**Pseudomonas putida nagZ, Beta-hexosaminidase**

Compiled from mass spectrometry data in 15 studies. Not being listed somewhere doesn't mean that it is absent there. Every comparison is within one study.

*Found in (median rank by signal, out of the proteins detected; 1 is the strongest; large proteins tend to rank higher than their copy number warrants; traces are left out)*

cultured cells — #880 of 2000 (15 studies, middle half 830 to 990)

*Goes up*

CRISPRi PP_0368+PP_0812+PP_0815+PP_2136 vs control strain — Pseudomonas putida KT2440 CRISPRi strains engineered for isoprenol production — 1.5× (n=3)

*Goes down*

isoprenol vs no isoprenol — Pseudomonas putida KT2440 strain HGL0638 cultured in M9 glucose medium — 1.9× (n=3)